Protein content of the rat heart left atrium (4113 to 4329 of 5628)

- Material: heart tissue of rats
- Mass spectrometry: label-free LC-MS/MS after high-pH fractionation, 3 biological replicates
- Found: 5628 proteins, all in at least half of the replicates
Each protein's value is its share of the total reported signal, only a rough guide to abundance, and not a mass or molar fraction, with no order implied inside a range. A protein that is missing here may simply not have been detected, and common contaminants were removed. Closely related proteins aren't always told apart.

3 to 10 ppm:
- "SEPT6" (membrane-associated ring finger (C3HC4) 5)
- "SEPT7" (septin 6)
- Acad11 (Acyl-CoA dehydrogenase family member 11)
- Acbd6 (Acyl-CoA-binding domain-containing protein 6)
- Ace2 (angiotensin I converting enzyme 2)
- Acot3 (acyl-CoA thioesterase 3)
- Acy3 (N-acyl-aromatic-L-amino acid amidohydrolase (carboxylate-forming))
- Adal (adenosine deaminase-like)
- Adck1 (aarF domain containing kinase 1)
- Alas1 (aminolevulinate, delta-, synthase 1)
- Aldh1a2 (aldehyde dehydrogenase 1 family, member A2)
- Amfr (autocrine motility factor receptor, E3 ubiquitin protein ligase)
- Anapc1 (anaphase promoting complex subunit 1)
- Anapc5 (anaphase-promoting complex subunit 5)
- Ap1s1 (adaptor-related protein complex 1, sigma 1 subunit)
- Apba1 (amyloid beta (A4) precursor protein-binding, family A, member 1)
- Arfgap3 (ADP-ribosylation factor GTPase-activating protein 3)
- Arl15 (ADP-ribosylation factor-like 15)
- Art4 (ADP-ribosyltransferase 4)
- Asb6 (ankyrin repeat and SOCS box-containing 6)
- B3gnt1 (N-acetyllactosaminide beta-1,3-N-acetylglucosaminyltransferase-like)
- Bccip (BRCA2 and CDKN1A interacting protein)
- Bet1 (Bet1 golgi vesicular membrane trafficking protein)
- Brd3 (bromodomain containing 3)
- Bsdc1 (BSD domain containing 1)
- Camlg (calcium modulating ligand)
- Capn7 (calpain 7)
- Car4 (carbonic anhydrase 4)
- Cbx5 (chromobox homolog 5)
- Cd38 (ADP-ribosyl cyclase/cyclic ADP-ribose hydrolase 1)
- Cd55 (Cd55 molecule)
- Cdk11b (cyclin-dependent kinase 11B)
- Cdk9 (cyclin-dependent kinase 9)
- Cdkn2aip (CDKN2A-interacting protein)
- Cers2 (ceramide synthase 2)
- Cfap36 (Cilia- and flagella-associated protein 36)
- Clec10a (C-type lectin domain family 10, member A)
- Cnot10 (CCR4-NOT transcription complex, subunit 10)
- Coa5 (cytochrome C oxidase assembly factor 5)
- Commd6 (COMM domain containing 6)
- Cops7b (COP9 signalosome subunit 7B)
- Copz2 (coatomer protein complex, subunit zeta 2)
- Cox16 (COX16 cytochrome c oxidase assembly homolog (S. cerevisiae))
- Cox19 (cytochrome c oxidase assembly homolog 19 (S. cerevisiae))
- Cpsf2 (cleavage and polyadenylation specific factor 2, 100kDa)
- Cpsf7 (cleavage and polyadenylation specific factor 7)
- Creb1 (Cyclic AMP-responsive element-binding protein 1)
- Csnk1e (casein kinase 1, epsilon)
- Cybc1 (Cytochrome b-245 chaperone 1)
- Dcaf6 (DDB1 and CUL4 associated factor 6)
- Ddhd2 (DDHD domain containing 2)
- Degs1 (Sphingolipid delta(4)-desaturase DES1)
- Dhps (Deoxyhypusine synthase)
- Dohh (deoxyhypusine hydroxylase/monooxygenase)
- Dpep1 (Dipeptidase 1)
- Dpy19l1 (Protein C-mannosyl-transferase DPY19L1)
- Drap1 (Dr1-associated corepressor)
- Emc7 (similar to hypothetical protein)
- Emilin2 (elastin microfibril interfacer 2)
- ENSRNOG00000046513 (Uncharacterized protein)
- ENSRNOG00000048308 (down-regulator of transcription 1)
- ENSRNOG00000050652 (Uncharacterized protein)
- ENSRNOG00000050708 (Uncharacterized protein)
- Evl (Enah/Vasp-like)
- Exoc6 (exocyst complex component 6)
- Exosc10 (Exosome complex component 10)
- F11r (F11 receptor)
- Fam234b (similar to hypothetical protein DKFZp761D0211)
- Fam63b (family with sequence similarity 63, member B)
- Fbll1 (fibrillarin-like 1)
- Fbxl20 (F-box and leucine-rich repeat protein 20)
- Fbxo3 (F-box only protein 3)
- Fdx1l (ferredoxin 1-like)
- Fto (Alpha-ketoglutarate-dependent dioxygenase FTO)
- Gas1 (growth arrest-specific 1)
- Gca (grancalcin)
- Gcc2 (GRIP and coiled-coil domain containing 2)
- Gimap1 (GTPase, IMAP family member 1)
- Gimap9 (GTPase, IMAP family member 9)
- Gnpat (Dihydroxyacetone phosphate acyltransferase)
- Golph3 (golgi phosphoprotein 3 (coat-protein))
- Gopc (golgi associated PDZ and coiled-coil motif containing)
- Grk2 (adrenergic, beta, receptor kinase 1)
- Gtf2f2 (general transcription factor IIF, polypeptide 2)
- Hdac1 (Histone deacetylase 1)
- Heatr5a (HEAT repeat containing 5A)
- Hexim1 (Protein HEXIM1)
- Hif1an (hypoxia-inducible factor 1, alpha subunit inhibitor)
- Hmga1 (high mobility group AT-hook 1)
- Hspa2 (Heat shock-related 70 kDa protein 2)
- Htatip2 (HIV-1 Tat interactive protein 2)
- Htatsf1 (HIV-1 Tat specific factor 1)
- Itfg1 (integrin alpha FG-GAP repeat containing 1)
- Itgb4 (integrin, beta 4)
- Kalrn (kalirin, RhoGEF kinase)
- Kdm1a (lysine (K)-specific demethylase 1A)
- Kif21a (kinesin family member 21A)
- Lclat1 (lysocardiolipin acyltransferase 1)
- Lima1 (LIM domain and actin binding 1)
- Lmf2 (lipase maturation factor 2)
- Lpar1 (Lysophosphatidic acid receptor 1)
- Lpgat1 (lysophosphatidylglycerol acyltransferase 1)
- Lrrc20 (leucine rich repeat containing 20)
- Lrrc8a (Volume-regulated anion channel subunit LRRC8A)
- Lyve1 (lymphatic vessel endothelial hyaluronan receptor 1)
- Man2b1 (mannosidase, alpha, class 2B, member 1)
- Mark3 (MAP/microtubule affinity-regulating kinase 3)
- Mcc (mutated in colorectal cancers)
- Mcrip1 (family with sequence similarity 195, member B)
- Mgst1 (Microsomal glutathione S-transferase 1)
- Mif4gd (MIF4G domain containing)
- Mindy1 (Ubiquitin carboxyl-terminal hydrolase MINDY-1)
- Mocs2 (molybdenum cofactor synthesis 2)
- Mprip (myosin phosphatase Rho interacting protein)
- Mtmr12 (myotubularin related protein 12)
- Mtmr6 (myotubularin related protein 6)
- Mtrf1 (mitochondrial translational release factor 1)
- Mtss1 (metastasis suppressor 1)
- Mtus2 (microtubule associated tumor suppressor candidate 2)
- Mx2 (myxovirus (influenza virus) resistance 2)
- Myo10 (Unconventional myosin-X)
- Naalad2 (N-acetylated alpha-linked acidic dipeptidase 2)
- Nat1 (Arylamine N-acetyltransferase 1)
- Ncald (neurocalcin delta)
- Ncbp1 (nuclear cap binding protein subunit 1)
- Nsun4 (NOP2/Sun domain family, member 4)
- Ntan1 (N-terminal asparagine amidase)
- Nudt10 (nudix (nucleoside diphosphate linked moiety X)-type motif 11)
- Nxn (nucleoredoxin)
- Ogfod3 (2-oxoglutarate and iron-dependent oxygenase domain-containing protein 3)
- Ogfr (opioid growth factor receptor)
- Papss1 (3-phosphoadenosine 5-phosphosulfate synthase 1)
- Papss2 (3-phosphoadenosine 5-phosphosulfate synthase 2)
- Park2 (parkinson protein 2, E3 ubiquitin protein ligase)
- Pex11b (peroxisomal biogenesis factor 11 beta)
- Pgs1 (phosphatidylglycerophosphate synthase 1)
- Pigt (phosphatidylinositol glycan anchor biosynthesis, class T)
- Pla2g2a (Phospholipase A2, membrane associated)
- Plxnb1 (plexin B1)
- Pmm1 (phosphomannomutase 1)
- Ppp4r2 (protein phosphatase 4, regulatory subunit 2)
- Prtfdc1 (phosphoribosyl transferase domain containing 1)
- Ptpn3 (protein tyrosine phosphatase, non-receptor type 3)
- Ptprg (protein tyrosine phosphatase, receptor type, G)
- Rabgef1 (RAB guanine nucleotide exchange factor (GEF) 1)
- Ralgapa2 (Ral GTPase activating protein, alpha subunit 2 (catalytic))
- Ranbp9 (RAN binding protein 9)
- Rap1gap2 (RAP1 GTPase activating protein 2)
- Rars2 (arginyl-tRNA synthetase 2, mitochondrial)
- Rasgrp2 (RAS guanyl releasing protein 2 (calcium and DAG-regulated))
- Rbck1 (RanBP-type and C3HC4-type zinc finger containing 1)
- Rbm10 (RNA-binding protein 10)
- rCG_29880 (chromatin target of PRMT1)
- Reck (reversion-inducing-cysteine-rich protein with kazal motifs)
- RGD1307929 (similar to CG14967-PA)
- RGD1309362 (interferon-inducible GTPase 1-like)
- RGD1311805 (similar to RIKEN cDNA 2400010D15)
- RGD1359127 (similar to RIKEN cDNA 2310011J03)
- RGD621098 (similar to RIKEN cDNA D230025D16Rik)
- Rhag (Rh-associated glycoprotein)
- Rhob (ras homolog family member B)
- Rictor (RPTOR independent companion of MTOR, complex 2)
- Rida (heat-responsive protein 12)
- Rnf2 (E3 ubiquitin-protein ligase RING2)
- Rnf213 (ring finger protein 213)
- Rpa3 (replication protein A3)
- Rprd1a (regulation of nuclear pre-mRNA domain containing 1A)
- Sdhaf3 (Succinate dehydrogenase assembly factor 3, mitochondrial)
- Serac1 (serine active site containing 1)
- Serpinb1a (Leukocyte elastase inhibitor A)
- Serpine2 (serpin peptidase inhibitor, clade E (nexin, plasminogen activator inhibitor type 1), member 2)
- Slc25a15 (Mitochondrial ornithine transporter 1)
- Slc38a2 (Sodium-coupled neutral amino acid symporter 2)
- Smg1 (SMG1 phosphatidylinositol 3-kinase-related kinase)
- Smpd1 (sphingomyelin phosphodiesterase 1, acid lysosomal)
- Smpdl3b (sphingomyelin phosphodiesterase, acid-like 3B)
- Snx18 (sorting nexin 18)
- Srpk2 (SRSF protein kinase 2)
- Ssu72 (RNA polymerase II subunit A C-terminal domain phosphatase SSU72)
- Stk11 (Serine/threonine-protein kinase STK11)
- Stk38 (serine/threonine kinase 38)
- Stn1 (oligonucleotide/oligosaccharide-binding fold containing 1)
- Syp (synaptophysin)
- Sytl2 (synaptotagmin-like 2)
- Taz (tafazzin)
- Tbl1xr1 (transducin (beta)-like 1 X-linked receptor 1)
- Thbd (thrombomodulin)
- Thoc2 (THO complex 2)
- Tmbim6 (transmembrane BAX inhibitor motif containing 6)
- Tmem182 (transmembrane protein 182)
- Tmem205 (transmembrane protein 205)
- Tmem63b (transmembrane protein 63B)
- Tmem87a (transmembrane protein 87A)
- Tmem9b (TMEM9 domain family, member B)
- Tpsab1 (tryptase alpha/beta 1)
- Trak2 (Trafficking kinesin-binding protein 2)
- Trim21 (tripartite motif-containing 21)
- Trmt1 (tRNA methyltransferase 1 homolog (S. cerevisiae))
- Tsr2 (TSR2, 20S rRNA accumulation, homolog (S. cerevisiae))
- Ube2f (NEDD8-conjugating enzyme UBE2F)
- Ublcp1 (Ubiquitin-like domain-containing CTD phosphatase 1)
- Ulk1 (unc-51 like autophagy activating kinase 1)
- Unc119b (unc-119 homolog B (C. elegans))
- Upf2 (UPF2 regulator of nonsense transcripts homolog (yeast))
- Vamp1 (Vesicle-associated membrane protein 1)
- Vasn (vasorin)
- Vmp1 (Vacuole membrane protein 1)
- Vps33a (vacuolar protein sorting 33 homolog A (S. cerevisiae))
- Vps33b (Vacuolar protein sorting-associated protein 33B)
- Vps37a (vacuolar protein sorting 37 homolog A (S. cerevisiae))
- Vps37b (vacuolar protein sorting 37 homolog B (S. cerevisiae))
- Vps8 (vacuolar protein sorting 8 homolog (S. cerevisiae))
- Wibg (within bgcn homolog (Drosophila))
- Xpo5 (exportin 5)
- Ythdf1 (YTH domain family, member 1)
- Zc3h7b (zinc finger CCCH-type containing 7B)
- Zfyve16 (zinc finger, FYVE domain containing 16)